== BT_0811 (Putative tRNA/rRNA methyltransferase), Bacteroides thetaiotaomicron ==

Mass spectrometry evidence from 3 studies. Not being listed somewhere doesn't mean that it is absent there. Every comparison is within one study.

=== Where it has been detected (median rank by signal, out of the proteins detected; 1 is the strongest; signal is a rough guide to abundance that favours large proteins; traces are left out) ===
• cultured cells (Bacteroides thetaiotaomicron with Agathobacter rectalis)  rank 1100 of 2000 (1 study)
• cultured cells  rank 1100 of 2000 (3 studies, 1000 to 1400)

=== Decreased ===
• BT1221 (G6PDH) deletion vs wild type — whole cells of Bacteroides thetaiotaomicron VPI-5482 — 1.6× (n=6)
• rokA (glucokinase) deletion vs wild type — whole cells of Bacteroides thetaiotaomicron VPI-5482 — 1.8× (n=5)
• rokA deletion in ppGpp0 background vs ppGpp0 alone — whole cells of Bacteroides thetaiotaomicron VPI-5482 — 1.6× (n=6)